Proteome of human stem cell-derived cardiac organoids with a TTN truncating variant (rows 1–469 of 6574)

Human induced pluripotent stem cells from a healthy donor were gene-edited to carry a heterozygous frameshift in TTN, the gene for the giant sarcomeric protein titin. Truncating variants in TTN are the most common genetic cause of dilated cardiomyopathy. The edited cells were differentiated into cardiac cells and cast in a collagen and Matrigel matrix to form small contractile organoids. These organoids were then treated with a control AAV6 vector and profiled by label-free data-independent mass spectrometry.

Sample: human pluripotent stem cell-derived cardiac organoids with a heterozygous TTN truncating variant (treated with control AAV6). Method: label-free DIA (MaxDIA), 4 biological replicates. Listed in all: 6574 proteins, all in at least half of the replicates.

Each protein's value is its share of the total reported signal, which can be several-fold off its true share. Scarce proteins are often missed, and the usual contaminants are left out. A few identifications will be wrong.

| symbol | protein name | share (ppm) |
| --- | --- | --- |
| ACTC1 | Actin, alpha cardiac muscle 1 | 66000 |
| MYL4 | Myosin light chain 4 | 11000 |
| MYL2 | Myosin regulatory light chain 2, ventricular/cardiac muscle isoform | 11000 |
| GAPDH | Glyceraldehyde-3-phosphate dehydrogenase | 9900 |
| H2AC6/H2AC25/H2AC4 | Histone H2A type 1-C | 9500 |
| H4C1 | Histone H4 | 8600 |
| TPM1 | Tropomyosin alpha-1 chain | 8300 |
| TUBA1B | Tubulin alpha-1B chain | 7800 |
| ACTG1 | Actin, cytoplasmic 2 | 7800 |
| EEF1A1/EEF1A1P5 | Elongation factor 1-alpha 1 | 7300 |
| HSPB1 | Heat shock protein beta-1 | 7100 |
| H2BC13/H2BC14/H2BC15/… | Histone H2B type 1-L | 6800 |
| H3C15/H3C1/H3-3A/… | Histone H3.2 | 5600 |
| PPIA | Peptidyl-prolyl cis-trans isomerase A | 4900 |
| ACTN2 | Alpha-actinin-2 | 4700 |
| ATP5F1B | ATP synthase F(1) complex subunit beta, mitochondrial | 4500 |
| TUBB2A | Tubulin beta-2A chain | 4300 |
| KRT8 | Keratin, type II cytoskeletal 8 | 4300 |
| PRDX1 | Peroxiredoxin-1 | 4000 |
| PHB2 | Prohibitin-2 | 3900 |
| HSP90AB1 | Heat shock protein HSP 90-beta | 3800 |
| YWHAZ | 14-3-3 protein zeta/delta | 3800 |
| PFN1 | Profilin-1 | 3800 |
| TUBB | Tubulin beta chain | 3700 |
| PRDX2 | Peroxiredoxin-2 | 3700 |
| COL3A1 | Collagen alpha-1(III) chain | 3500 |
| VIM | Vimentin | 3400 |
| CDC37 | Hsp90 co-chaperone Cdc37 | 3300 |
| BUB3 | Mitotic checkpoint protein BUB3 | 3200 |
| ATP5F1A | ATP synthase F(1) complex subunit alpha, mitochondrial | 3200 |
| HSPA8 | Heat shock cognate 71 kDa protein | 2900 |
| PKM | Pyruvate kinase PKM | 2900 |
| CSRP3 | Cysteine and glycine-rich protein 3 | 2800 |
| MYL3 | Myosin light chain 3 | 2800 |
| TNNC1 | Troponin C, slow skeletal and cardiac muscles | 2800 |
| TPI1 | Triosephosphate isomerase | 2700 |
| VCAN | Versican core protein | 2600 |
| ANXA6 | Annexin A6 | 2500 |
| HNRNPK | Heterogeneous nuclear ribonucleoprotein K | 2500 |
| SORBS2 | Sorbin and SH3 domain-containing protein 2 | 2500 |
| ALDOA | Fructose-bisphosphate aldolase A | 2400 |
| FABP3 | Fatty acid-binding protein, heart | 2400 |
| DIP2B | Disco-interacting protein 2 homolog B | 2400 |
| COL18A1 | Collagen alpha-1(XVIII) chain | 2300 |
| HSPA5 | Endoplasmic reticulum chaperone BiP | 2200 |
| IDH2 | Isocitrate dehydrogenase [NADP], mitochondrial | 2100 |
| LDHB | L-lactate dehydrogenase B chain | 2100 |
| MDH2 | Malate dehydrogenase, mitochondrial | 2100 |
| PPP1R7 | Protein phosphatase 1 regulatory subunit 7 | 2100 |
| CFL1 | Cofilin-1 | 2100 |
| TNNT2 | Troponin T, cardiac muscle | 2100 |
| HSPD1 | 60 kDa heat shock protein, mitochondrial | 2100 |
| ENO1 | Alpha-enolase | 2000 |
| HSP90B1 | Endoplasmin | 2000 |
| SLC25A4 | ADP/ATP translocase 1 | 2000 |
| GPAA1 | GPI-anchor transamidase component GPAA1 | 2000 |
| COX4I1 | Cytochrome c oxidase subunit 4 isoform 1, mitochondrial | 2000 |
| H3-7 | Histone H3-7 | 2000 |
| PSMD14 | 26S proteasome non-ATPase regulatory subunit 14 | 1900 |
| TPM2 | Tropomyosin beta chain | 1900 |
| RPS27A/UBC | Ubiquitin-ribosomal protein eS31 fusion protein | 1900 |
| MDH1 | Malate dehydrogenase, cytoplasmic | 1800 |
| RDX | Radixin | 1800 |
| HSPE1 | 10 kDa heat shock protein, mitochondrial | 1800 |
| MYH13 | Myosin-13 | 1800 |
| CRYAB | Alpha-crystallin B chain | 1800 |
| MOB4 | MOB-like protein phocein | 1700 |
| PGK1 | Phosphoglycerate kinase 1 | 1700 |
| TGM2 | Protein-glutamine gamma-glutamyltransferase 2 | 1700 |
| PPM1F | Protein phosphatase 1F | 1700 |
| GSTP1 | Glutathione S-transferase P | 1600 |
| TNNI1 | Troponin I, slow skeletal muscle | 1600 |
| CKM | Creatine kinase M-type | 1600 |
| COL4A2 | Collagen alpha-2(IV) chain | 1600 |
| HNRNPA2B1 | Heterogeneous nuclear ribonucleoproteins A2/B1 | 1600 |
| LDB3 | LIM domain-binding protein 3 | 1600 |
| MIF | Macrophage migration inhibitory factor | 1600 |
| FHL2 | Four and a half LIM domains protein 2 | 1500 |
| PDLIM5 | PDZ and LIM domain protein 5 | 1500 |
| SF3B2 | Splicing factor 3B subunit 2 | 1500 |
| NHP2 | H/ACA ribonucleoprotein complex subunit 2 | 1500 |
| ACTN4 | Alpha-actinin-4 | 1500 |
| SORD | Sorbitol dehydrogenase | 1500 |
| SPINK5 | Serine protease inhibitor Kazal-type 5 | 1500 |
| VDAC1 | Non-selective voltage-gated ion channel VDAC1 | 1500 |
| ANXA5 | Annexin A5 | 1500 |
| FASN | Fatty acid synthase | 1400 |
| HSP90AA1 | Heat shock protein HSP 90-alpha | 1400 |
| LMNA | Prelamin-A/C | 1400 |
| SLC25A3 | Solute carrier family 25 member 3 | 1400 |
| HNRNPA1/HNRNPA1L3 | Heterogeneous nuclear ribonucleoprotein A1 | 1400 |
| H2AC20/H2AC18 | Histone H2A type 2-C | 1300 |
| SOD3 | Extracellular superoxide dismutase [Cu-Zn] | 1300 |
| YWHAE | 14-3-3 protein epsilon | 1300 |
| KIF2C | Kinesin-like protein KIF2C | 1300 |
| UBE2Z | Ubiquitin-conjugating enzyme E2 Z | 1300 |
| SERPINH1 | Serpin H1 | 1300 |
| PRDX3 | Thioredoxin-dependent peroxide reductase, mitochondrial | 1300 |
| CRIP2 | Cysteine-rich protein 2 | 1300 |
| VDAC2 | Non-selective voltage-gated ion channel VDAC2 | 1300 |
| HSPA1B/HSPA1A | Heat shock 70 kDa protein 1B | 1300 |
| DES | Desmin | 1300 |
| PGAM1 | Phosphoglycerate mutase 1 | 1300 |
| H2AZ2/H2AZ1 | Histone H2A.V | 1300 |
| RAN | GTP-binding nuclear protein Ran | 1300 |
| THTPA | Thiamine-triphosphatase | 1200 |
| NPM1 | Nucleophosmin | 1200 |
| UBR5 | E3 ubiquitin-protein ligase UBR5 | 1200 |
| ENO3 | Beta-enolase | 1200 |
| COX5B | Cytochrome c oxidase subunit 5B, mitochondrial | 1200 |
| PLCG2 | 1-phosphatidylinositol 4,5-bisphosphate phosphodiesterase gamma-2 | 1100 |
| CALR | Calreticulin | 1100 |
| MYL7 | Myosin regulatory light chain 2, atrial isoform | 1100 |
| PIH1D1 | PIH1 domain-containing protein 1 | 1100 |
| TRAP1 | Heat shock protein 75 kDa, mitochondrial | 1100 |
| CS | Citrate synthase, mitochondrial | 1100 |
| MYL5 | Myosin light chain 5 | 1100 |
| RPS16 | Small ribosomal subunit protein uS9 | 1100 |
| PRDX5 | Peroxiredoxin-5, mitochondrial | 1100 |
| HSPB7 | Heat shock protein beta-7 | 1100 |
| MT-CO2 | Cytochrome c oxidase subunit 2 | 1100 |
| COL9A2 | Collagen alpha-2(IX) chain | 1100 |
| ACO2 | Aconitate hydratase, mitochondrial | 1100 |
| DCTN1 | Dynactin subunit 1 | 1100 |
| MYBPC3 | Myosin-binding protein C, cardiac-type | 1100 |
| HNRNPC | Heterogeneous nuclear ribonucleoproteins C1/C2 | 1000 |
| FN1 | Fibronectin | 1000 |
| OSBPL3 | Oxysterol-binding protein-related protein 3 | 1000 |
| KRT18 | Keratin, type I cytoskeletal 18 | 1000 |
| EEF1G | Elongation factor 1-gamma | 1000 |
| UQCRQ | Cytochrome b-c1 complex subunit 8 | 1000 |
| GOLGB1 | Golgin subfamily B member 1 | 1000 |
| RPSA/RPSA2 | Small ribosomal subunit protein uS2 | 1000 |
| ATP2A2 | Sarcoplasmic/endoplasmic reticulum calcium ATPase 2 | 1000 |
| MYOZ2 | Myozenin-2 | 1000 |
| EEF1A2 | Elongation factor 1-alpha 2 | 1000 |
| MAT2B | Methionine adenosyltransferase 2 subunit beta | 1000 |
| TIMM44 | Mitochondrial import inner membrane translocase subunit TIM44 | 980 |
| PYGB | Glycogen phosphorylase, brain form | 970 |
| HNRNPA3 | Heterogeneous nuclear ribonucleoprotein A3 | 970 |
| HNRNPD | Heterogeneous nuclear ribonucleoprotein D0 | 970 |
| ANP32A | Acidic leucine-rich nuclear phosphoprotein 32 family member A | 960 |
| RPLP2 | Large ribosomal subunit protein P2 | 950 |
| NME2/NME2P1 | Nucleoside diphosphate kinase B | 950 |
| EEF2 | Elongation factor 2 | 950 |
| ITSN1 | Intersectin-1 | 940 |
| ATP1A1 | Sodium/potassium-transporting ATPase subunit alpha-1 | 940 |
| CANX | Calnexin | 930 |
| VCL | Vinculin | 930 |
| ETFA | Electron transfer flavoprotein subunit alpha, mitochondrial | 930 |
| HNRNPH1 | Heterogeneous nuclear ribonucleoprotein H | 930 |
| EML1 | Echinoderm microtubule-associated protein-like 1 | 920 |
| RACK1 | Small ribosomal subunit protein RACK1 | 920 |
| XIRP1 | Xin actin-binding repeat-containing protein 1 | 920 |
| ATP5PD | ATP synthase peripheral stalk subunit d, mitochondrial | 920 |
| UGP2 | UTP--glucose-1-phosphate uridylyltransferase | 910 |
| MSN | Moesin | 900 |
| CLASP2 | CLIP-associating protein 2 | 890 |
| ATP1B1 | Sodium/potassium-transporting ATPase subunit beta-1 | 880 |
| TUFM | Elongation factor Tu, mitochondrial | 880 |
| HTRA1 | Serine protease HTRA1 | 880 |
| SLC25A5 | ADP/ATP translocase 2 | 870 |
| SLC8A1 | Sodium/calcium exchanger 1 | 870 |
| ANKRD17 | Ankyrin repeat domain-containing protein 17 | 860 |
| LAMA5 | Laminin subunit alpha-5 | 850 |
| VCP | Transitional endoplasmic reticulum ATPase | 850 |
| HADHA | Trifunctional enzyme subunit alpha, mitochondrial | 840 |
| HMGB1/HMGB1P1 | High mobility group protein B1 | 840 |
| KRT19 | Keratin, type I cytoskeletal 19 | 840 |
| SFPQ | Splicing factor, proline- and glutamine-rich | 830 |
| HSPB2 | Heat shock protein beta-2 | 830 |
| RPS20 | Small ribosomal subunit protein uS10 | 830 |
| YWHAQ | 14-3-3 protein theta | 820 |
| SRSF3 | Serine/arginine-rich splicing factor 3 | 820 |
| SOD2 | Superoxide dismutase [Mn], mitochondrial | 820 |
| ATP5F1C | ATP synthase F(1) complex subunit gamma, mitochondrial | 820 |
| SLC25A6 | ADP/ATP translocase 3 | 810 |
| VDAC3 | Non-selective voltage-gated ion channel VDAC3 | 800 |
| PFKP | ATP-dependent 6-phosphofructokinase, platelet type | 800 |
| CYCS | Cytochrome c | 800 |
| RPS2 | Small ribosomal subunit protein uS5 | 800 |
| MYH6 | Myosin-6 | 790 |
| HNRNPU | Heterogeneous nuclear ribonucleoprotein U | 780 |
| HDLBP | Vigilin | 780 |
| CAPZB | F-actin-capping protein subunit beta | 780 |
| PARK7 | Parkinson disease protein 7 | 780 |
| CKB | Creatine kinase B-type | 770 |
| COX5A | Cytochrome c oxidase subunit 5A, mitochondrial | 760 |
| FBN2 | Fibrillin-2 | 750 |
| DNAJC13 | DnaJ homolog subfamily C member 13 | 750 |
| ATP5PB | ATP synthase peripheral stalk subunit b, mitochondrial | 750 |
| PGM1 | Phosphoglucomutase-1 | 750 |
| AKR1B1 | Aldo-keto reductase family 1 member B1 | 750 |
| CCT2 | T-complex protein 1 subunit beta | 750 |
| UQCRC1 | Cytochrome b-c1 complex subunit 1, mitochondrial | 740 |
| RPS15A | Small ribosomal subunit protein uS8 | 740 |
| PRDX6 | Peroxiredoxin-6 | 740 |
| FH | Fumarate hydratase, mitochondrial | 730 |
| TAGLN | Transgelin | 730 |
| MYL6 | Myosin light polypeptide 6 | 730 |
| PHB1 | Prohibitin 1 | 720 |
| GPI | Glucose-6-phosphate isomerase | 720 |
| ATP5PO | ATP synthase peripheral stalk subunit OSCP, mitochondrial | 720 |
| FHL1 | Four and a half LIM domains protein 1 | 710 |
| TPM3 | Tropomyosin alpha-3 chain | 710 |
| RPS3 | Small ribosomal subunit protein uS3 | 710 |
| PTCD1 | Pentatricopeptide repeat-containing protein 1, mitochondrial | 710 |
| DSTN | Destrin | 710 |
| P4HB | Protein disulfide-isomerase | 700 |
| TUBB4B | Tubulin beta-4B chain | 700 |
| GSTM3 | Glutathione S-transferase Mu 3 | 700 |
| DBI | Acyl-CoA-binding protein | 700 |
| TDRD3 | Tudor domain-containing protein 3 | 690 |
| CCT3 | T-complex protein 1 subunit gamma | 680 |
| GOT1 | Aspartate aminotransferase, cytoplasmic | 680 |
| PRKAR2A | cAMP-dependent protein kinase type II-alpha regulatory subunit | 670 |
| ANXA2/ANXA2P2 | Annexin A2 | 670 |
| LSS | Lanosterol synthase | 670 |
| DLD | Dihydrolipoyl dehydrogenase, mitochondrial | 670 |
| PDLIM1 | PDZ and LIM domain protein 1 | 670 |
| EIF4A1 | Eukaryotic initiation factor 4A-I | 660 |
| ATP5MG | ATP synthase F(0) complex subunit g, mitochondrial | 660 |
| RPL17 | Large ribosomal subunit protein uL22 | 660 |
| RPL18 | Large ribosomal subunit protein eL18 | 650 |
| GSN | Gelsolin | 650 |
| HNRNPL | Heterogeneous nuclear ribonucleoprotein L | 650 |
| ATP5IF1 | ATPase inhibitor, mitochondrial | 650 |
| HSPA9 | Stress-70 protein, mitochondrial | 650 |
| COX7A2 | Cytochrome c oxidase subunit 7A2, mitochondrial | 650 |
| MYH3 | Myosin-3 | 650 |
| GYG1 | Glycogenin-1 | 640 |
| VPS37B | Vacuolar protein sorting-associated protein 37B | 640 |
| RPL14 | Large ribosomal subunit protein eL14 | 640 |
| MGST3 | Glutathione S-transferase 3, mitochondrial | 640 |
| EP300 | Histone acetyltransferase p300 | 640 |
| ACTN1 | Alpha-actinin-1 | 630 |
| RPLP0/RPLP0P6 | Large ribosomal subunit protein uL10 | 630 |
| YWHAB | 14-3-3 protein beta/alpha | 620 |
| PDIA3 | Protein disulfide-isomerase A3 | 620 |
| CALM3/CALM2/CALM1 | Calmodulin-3 | 620 |
| SAMD4A | Protein Smaug homolog 1 | 620 |
| NAP1L1 | Nucleosome assembly protein 1-like 1 | 620 |
| ATP5F1D | ATP synthase F(1) complex subunit delta, mitochondrial | 610 |
| SRSF7 | Serine/arginine-rich splicing factor 7 | 610 |
| NUTF2 | Nuclear transport factor 2 | 600 |
| CAMK2D | Calcium/calmodulin-dependent protein kinase type II subunit delta | 600 |
| RPL7A | Large ribosomal subunit protein eL8 | 600 |
| EIF5A/EIF5AL1/EIF5A2 | Eukaryotic translation initiation factor 5A-1 | 600 |
| HSP90AB2P | Putative heat shock protein HSP 90-beta 2 | 600 |
| ASAH1 | Acid ceramidase | 600 |
| RPS4X | Small ribosomal subunit protein eS4, X isoform | 600 |
| IGF2BP1 | Insulin-like growth factor 2 mRNA-binding protein 1 | 590 |
| RPS8 | Small ribosomal subunit protein eS8 | 590 |
| RPS7 | Small ribosomal subunit protein eS7 | 590 |
| EEA1 | Early endosome antigen 1 | 590 |
| TJP2 | Tight junction protein 2 | 590 |
| GOT2 | Aspartate aminotransferase, mitochondrial | 580 |
| NDUFA13 | NADH dehydrogenase [ubiquinone] 1 alpha subcomplex subunit 13 | 580 |
| NID2 | Nidogen-2 | 570 |
| UQCRH | Cytochrome b-c1 complex subunit 6, mitochondrial | 570 |
| PSMA7 | Proteasome subunit alpha type-7 | 570 |
| ATP5MK | ATP synthase F(0) complex subunit k, mitochondrial | 570 |
| ALPK2 | Alpha-protein kinase 2 | 570 |
| STRN | Striatin | 560 |
| CRIP1 | Cysteine-rich protein 1 | 560 |
| NIPSNAP2 | Protein NipSnap homolog 2 | 560 |
| IVD | Isovaleryl-CoA dehydrogenase, mitochondrial | 560 |
| HADHB | Trifunctional enzyme subunit beta, mitochondrial | 560 |
| EXOSC10 | Exosome complex component 10 | 560 |
| PDIA6 | Protein disulfide-isomerase A6 | 560 |
| FILIP1L | Filamin A-interacting protein 1-like | 550 |
| ARF1/ARF3 | ADP-ribosylation factor 1 | 550 |
| RPS11 | Small ribosomal subunit protein uS17 | 550 |
| COX6C | Cytochrome c oxidase subunit 6C | 550 |
| PEBP1 | Phosphatidylethanolamine-binding protein 1 | 550 |
| RPL11 | Large ribosomal subunit protein uL5 | 550 |
| RCN2 | Reticulocalbin-2 | 550 |
| HK1 | Hexokinase-1 | 550 |
| DYNLL1 | Dynein light chain 1, cytoplasmic | 550 |
| HNRNPM | Heterogeneous nuclear ribonucleoprotein M | 540 |
| NDUFA10 | NADH dehydrogenase [ubiquinone] 1 alpha subcomplex subunit 10, mitochondrial | 540 |
| BGN | Biglycan | 540 |
| RPL21 | Large ribosomal subunit protein eL21 | 540 |
| RPL27A | Large ribosomal subunit protein uL15 | 540 |
| SMPX | Small muscular protein | 540 |
| DPYSL3 | Dihydropyrimidinase-related protein 3 | 530 |
| GOLGA3 | Golgin subfamily A member 3 | 530 |
| ETFB | Electron transfer flavoprotein subunit beta | 530 |
| SET/SETSIP | Protein SET | 530 |
| NAP1L4 | Nucleosome assembly protein 1-like 4 | 530 |
| CTSB | Cathepsin B | 520 |
| S100A6 | Protein S100-A6 | 520 |
| ITGB1 | Integrin beta-1 | 520 |
| CCT5 | T-complex protein 1 subunit epsilon | 520 |
| GDI2 | Rab GDP dissociation inhibitor beta | 520 |
| IDH3A | Isocitrate dehydrogenase [NAD] subunit alpha, mitochondrial | 520 |
| PTGES3 | Prostaglandin E synthase 3 | 520 |
| TRAPPC8 | Trafficking protein particle complex subunit 8 | 520 |
| RPS13 | Small ribosomal subunit protein uS15 | 520 |
| CBR1 | Carbonyl reductase [NADPH] 1 | 520 |
| LMNB1 | Lamin-B1 | 510 |
| NES | Nestin | 510 |
| AHCY | Adenosylhomocysteinase | 510 |
| NCAM1 | Neural cell adhesion molecule 1 | 510 |
| CLTC | Clathrin heavy chain 1 | 510 |
| TUBA1A/TUBA3D/TUBA3C/… | Tubulin alpha-1A chain | 510 |
| DDX17 | Probable ATP-dependent RNA helicase DDX17 | 510 |
| RPS9 | Small ribosomal subunit protein uS4 | 510 |
| PLD3 | 5'-3' exonuclease PLD3 | 510 |
| PDHB | Pyruvate dehydrogenase E1 component subunit beta, mitochondrial | 510 |
| ATXN2 | Ataxin-2 | 500 |
| CCT7 | T-complex protein 1 subunit eta | 500 |
| NCL | Nucleolin | 500 |
| LIG3 | DNA ligase 3 | 500 |
| EEF1D | Elongation factor 1-delta | 500 |
| MFGE8 | Lactadherin | 500 |
| CTSD | Cathepsin D | 490 |
| RPL13 | Large ribosomal subunit protein eL13 | 490 |
| CCT8 | T-complex protein 1 subunit theta | 490 |
| KIF7 | Kinesin-like protein KIF7 | 490 |
| ATP5ME | ATP synthase F(0) complex subunit e, mitochondrial | 490 |
| HNRNPDL | Heterogeneous nuclear ribonucleoprotein D-like | 490 |
| HINT1 | Adenosine 5'-monophosphoramidase HINT1 | 490 |
| XRCC6 | X-ray repair cross-complementing protein 6 | 490 |
| RPS23 | Small ribosomal subunit protein uS12 | 480 |
| CLU | Clusterin | 480 |
| PCBP1 | Poly(rC)-binding protein 1 | 480 |
| RPL5 | Large ribosomal subunit protein uL18 | 480 |
| FSCN1 | Fascin | 470 |
| STMN1 | Stathmin | 470 |
| DST | Dystonin | 470 |
| BSG | Basigin | 470 |
| PSMA5 | Proteasome subunit alpha type-5 | 470 |
| CDC42EP3 | Cdc42 effector protein 3 | 470 |
| MB | Myoglobin | 460 |
| RELCH | RAB11-binding protein RELCH | 460 |
| SSB | Lupus La protein | 460 |
| RPTOR | Regulatory-associated protein of mTOR | 460 |
| RPL8 | Large ribosomal subunit protein uL2 | 460 |
| UBA1 | Ubiquitin-like modifier-activating enzyme 1 | 460 |
| SACS | Sacsin | 460 |
| AIP | AH receptor-interacting protein | 450 |
| CISD1 | CDGSH iron-sulfur domain-containing protein 1 | 450 |
| WDR1 | WD repeat-containing protein 1 | 450 |
| NONO | Non-POU domain-containing octamer-binding protein | 450 |
| CDH2 | Cadherin-2 | 450 |
| ATP5F1EP2/ATP5F1E | ATP synthase subunit epsilon-like protein, mitochondrial | 450 |
| CCT6A | T-complex protein 1 subunit zeta | 450 |
| PDHA1 | Pyruvate dehydrogenase E1 component subunit alpha, somatic form, mitochondrial | 450 |
| RPL22 | Large ribosomal subunit protein eL22 | 450 |
| HNRNPA0 | Heterogeneous nuclear ribonucleoprotein A0 | 440 |
| MYO18A | Unconventional myosin-XVIIIa | 440 |
| UQCRC2 | Cytochrome b-c1 complex subunit 2, mitochondrial | 440 |
| DHX9 | ATP-dependent RNA helicase A | 440 |
| UQCRB | Cytochrome b-c1 complex subunit 7 | 440 |
| PDP1 | [Pyruvate dehydrogenase [acetyl-transferring]]-phosphatase 1, mitochondrial | 440 |
| NAA25 | N-alpha-acetyltransferase 25, NatB auxiliary subunit | 440 |
| PPIB | Peptidyl-prolyl cis-trans isomerase B | 430 |
| GTF3C4 | General transcription factor 3C polypeptide 4 | 430 |
| RPS26/RPS26P11 | Small ribosomal subunit protein eS26 | 430 |
| NDUFB10 | NADH dehydrogenase [ubiquinone] 1 beta subcomplex subunit 10 | 430 |
| RPS10-NUDT3 | diphosphoinositol-polyphosphate diphosphatase | 430 |
| UQCR10 | Cytochrome b-c1 complex subunit 9 | 430 |
| SUCLG1 | Succinate--CoA ligase [ADP/GDP-forming] subunit alpha, mitochondrial | 420 |
| PLGRKT | Plasminogen receptor (KT) | 420 |
| RPL6 | Large ribosomal subunit protein eL6 | 420 |
| AKAP13 | A-kinase anchor protein 13 | 420 |
| CCT4 | T-complex protein 1 subunit delta | 420 |
| DLST | Dihydrolipoyllysine-residue succinyltransferase component of 2-oxoglutarate dehydrogenase complex, mitochondrial | 420 |
| RPL10 | Large ribosomal subunit protein uL16 | 420 |
| XPNPEP3 | Xaa-Pro aminopeptidase 3 | 420 |
| EZR | Ezrin | 420 |
| RPL4 | Large ribosomal subunit protein uL4 | 420 |
| GANAB | Neutral alpha-glucosidase AB | 410 |
| FARP1 | FERM, ARHGEF and pleckstrin domain-containing protein 1 | 410 |
| TRIM28 | Transcription intermediary factor 1-beta | 410 |
| RBMX | RNA-binding motif protein, X chromosome | 410 |
| RPS18 | Small ribosomal subunit protein uS13 | 410 |
| SYNPO2L | Synaptopodin 2-like protein | 400 |
| SRSF2 | Serine/arginine-rich splicing factor 2 | 400 |
| RPS3A | Small ribosomal subunit protein eS1 | 400 |
| DYSF | Dysferlin | 400 |
| YWHAG | 14-3-3 protein gamma | 400 |
| RBM10 | RNA-binding protein 10 | 400 |
| RPS19 | Small ribosomal subunit protein eS19 | 400 |
| MYL12A/MYL12B | Myosin regulatory light chain 12A | 400 |
| DDX39B | Spliceosome RNA helicase DDX39B | 400 |
| JUP | Junction plakoglobin | 400 |
| CFL2 | Cofilin-2 | 400 |
| GNB2 | Guanine nucleotide-binding protein G(I)/G(S)/G(T) subunit beta-2 | 400 |
| RAB1A | Ras-related protein Rab-1A | 400 |
| PHPT1 | 14 kDa phosphohistidine phosphatase | 400 |
| SSBP1 | Single-stranded DNA-binding protein, mitochondrial | 390 |
| SOD1 | Superoxide dismutase [Cu-Zn] | 390 |
| NDUFS1 | NADH-ubiquinone oxidoreductase 75 kDa subunit, mitochondrial | 390 |
| RNASE7 | Ribonuclease 7 | 390 |
| HNRNPR | Heterogeneous nuclear ribonucleoprotein R | 390 |
| CLIC4 | Chloride intracellular channel protein 4 | 390 |
| TPM4 | Tropomyosin alpha-4 chain | 390 |
| RPL12 | Large ribosomal subunit protein uL11 | 380 |
| COX6B1 | Cytochrome c oxidase subunit 6B1 | 380 |
| SDHA | Succinate dehydrogenase [ubiquinone] flavoprotein subunit, mitochondrial | 380 |
| SRSF1 | Serine/arginine-rich splicing factor 1 | 380 |
| RPL3 | Large ribosomal subunit protein uL3 | 380 |
| MATR3 | Matrin-3 | 380 |
| USP19 | Ubiquitin carboxyl-terminal hydrolase 19 | 380 |
| TUBB6 | Tubulin beta-6 chain | 370 |
| RPL30 | Large ribosomal subunit protein eL30 | 370 |
| RPS14 | Small ribosomal subunit protein uS11 | 370 |
| RAB6A | Ras-related protein Rab-6A | 370 |
| SMYD1 | Histone-lysine N-methyltransferase SMYD1 | 370 |
| S100A13 | Protein S100-A13 | 370 |
| ECH1 | Delta(3,5)-Delta(2,4)-dienoyl-CoA isomerase, mitochondrial | 370 |
| IMMT | MICOS complex subunit MIC60 | 370 |
| SUMO2/SUMO4/SUMO3 | Small ubiquitin-related modifier 2 | 370 |
| BANF1 | Barrier-to-autointegration factor | 370 |
| MLIP | Muscular LMNA-interacting protein | 370 |
| TLN2 | Talin-2 | 370 |
| RPL9 | Large ribosomal subunit protein uL6 | 370 |
| ADPRHL1 | ADP-ribosylhydrolase like 1 | 370 |
| GTPBP1 | GTP-binding protein 1 | 370 |
| NDUFA8 | NADH dehydrogenase [ubiquinone] 1 alpha subcomplex subunit 8 | 370 |
| AKAP12 | A-kinase anchor protein 12 | 360 |
| RPS12 | Small ribosomal subunit protein eS12 | 360 |
| NSUN4 | 5-cytosine rRNA methyltransferase NSUN4 | 360 |
| TCP1 | T-complex protein 1 subunit alpha | 360 |
| PPP2R1A | Serine/threonine-protein phosphatase 2A 65 kDa regulatory subunit A alpha isoform | 360 |
| IPO8 | Importin-8 | 360 |
| MMS19 | MMS19 nucleotide excision repair protein homolog | 360 |
| RPL7 | Large ribosomal subunit protein uL30 | 360 |
| UQCRFS1 | Cytochrome b-c1 complex subunit Rieske, mitochondrial | 360 |
| UNC45B | Protein unc-45 homolog B | 360 |
| EWSR1 | RNA-binding protein EWS | 350 |
| NDUFS3 | NADH dehydrogenase [ubiquinone] iron-sulfur protein 3, mitochondrial | 350 |
| H1-2/H1-4/H1-3 | Histone H1.2 | 350 |
| NNT | NAD(P) transhydrogenase, mitochondrial | 350 |
| SAMM50 | Sorting and assembly machinery component 50 homolog | 350 |
| DERA | Deoxyribose-phosphate aldolase | 350 |
| SNRPD3 | Small nuclear ribonucleoprotein Sm D3 | 350 |
| HDGF | Hepatoma-derived growth factor | 350 |
| S100A11 | Protein S100-A11 | 350 |
| RAB11B/RAB11A | Ras-related protein Rab-11B | 350 |
| AK1 | Adenylate kinase isoenzyme 1 | 350 |
| PPP1CA | Serine/threonine-protein phosphatase PP1-alpha catalytic subunit | 340 |
| APEX1 | DNA repair nuclease/redox regulator APEX1 | 340 |
| FABP5 | Fatty acid-binding protein 5 | 340 |
| NPC2 | NPC intracellular cholesterol transporter 2 | 340 |
| HARS1 | Histidine--tRNA ligase, cytoplasmic | 340 |
| CKAP4 | Cytoskeleton-associated protein 4 | 340 |
| RPS28 | Small ribosomal subunit protein eS28 | 340 |
| CASQ2 | Calsequestrin-2 | 340 |
| ATP5MJ | ATP synthase F(0) complex subunit j, mitochondrial | 340 |
| ACOT2 | Acyl-coenzyme A thioesterase 2, mitochondrial | 340 |
| ANP32E | Acidic leucine-rich nuclear phosphoprotein 32 family member E | 340 |
| CAP2 | Adenylyl cyclase-associated protein 2 | 340 |
| DDX5 | Probable ATP-dependent RNA helicase DDX5 | 340 |
| MTPN | Myotrophin | 340 |
| SNRPG/SNRPGP15 | Small nuclear ribonucleoprotein G | 340 |
| ALDOC | Fructose-bisphosphate aldolase C | 340 |
| PKP2 | Plakophilin-2 | 340 |
| HNRNPH3 | Heterogeneous nuclear ribonucleoprotein H3 | 340 |
| NDUFA4 | Cytochrome c oxidase subunit NDUFA4 | 330 |
| LDHA | L-lactate dehydrogenase A chain | 330 |
| VPS13C | Intermembrane lipid transfer protein VPS13C | 330 |
| RPL38 | Large ribosomal subunit protein eL38 | 330 |
| HMGB2 | High mobility group protein B2 | 330 |
| CLASRP | CLK4-associating serine/arginine rich protein | 330 |
| HSD17B10 | 3-hydroxyacyl-CoA dehydrogenase type-2 | 330 |
| PIK3R4 | Phosphoinositide 3-kinase regulatory subunit 4 | 330 |

Cardiac actin (ACTC1), ventricular and atrial myosin light chains, tropomyosin, alpha-actinin-2 and cardiac troponin C rank among the most abundant proteins, consistent with cardiomyocytes. However, collagen I chains are the most abundant proteins, above cardiac actin, and vimentin, versican and collagen III point to non-myocyte stromal cells, so the tissue is not pure cardiomyocytes. The matrix the organoids were cast in adds collagen and basement membrane proteins to the sample. The replicates are separate organoids from a single edited cell line, not different individuals.